# PSMD5 (26S proteasome non-ATPase regulatory subunit 5), Macaca mulatta [H9FXG7]

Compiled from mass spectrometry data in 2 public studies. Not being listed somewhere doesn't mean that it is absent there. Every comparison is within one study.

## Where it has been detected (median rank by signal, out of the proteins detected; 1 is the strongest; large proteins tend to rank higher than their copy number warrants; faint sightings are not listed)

* femoral vein | no. 930 of 3300 (1 study)
* cecum | no. 1600 of 6500 (1 study)
* ileocecum | no. 1400 of 5300 (1 study)
* heart | no. 1100 of 3300 (1 study)
* seminal plasma | no. 960 of 1600 (1 study)
* pituitary gland | no. 4800 of 7200 (1 study)